Title: EFCAB14, EF-hand calcium binding domain 14, Sus scrofa

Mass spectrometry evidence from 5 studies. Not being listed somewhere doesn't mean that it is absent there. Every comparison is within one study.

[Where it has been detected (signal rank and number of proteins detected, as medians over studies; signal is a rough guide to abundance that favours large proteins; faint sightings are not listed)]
  cerebrospinal fluid | no. 320 of 740 (1 study)
  anterior pituitary cells | no. 1700 of 6400 (1 study)
  pancreas | no. 3200 of 6900 (1 study)
  pituitary gland | no. 4500 of 6400 (1 study)
  pancreatic ductal organoids | no. 5800 of 8300 (1 study)